## Gasterosteus aculeatus G3P6I9 (Triosephosphate isomerase)

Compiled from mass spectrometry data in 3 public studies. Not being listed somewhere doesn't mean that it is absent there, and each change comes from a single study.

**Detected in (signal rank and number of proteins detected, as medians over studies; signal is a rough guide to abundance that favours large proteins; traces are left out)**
gill  no. 29 of 1200 (1 study)
body cavity fluid  no. 34 of 150 (1 study)
liver  no. 110 of 710 (1 study)
body cavity fluid (Gasterosteus aculeatus with Schistocephalus solidus)  no. 80 of 180 (1 study)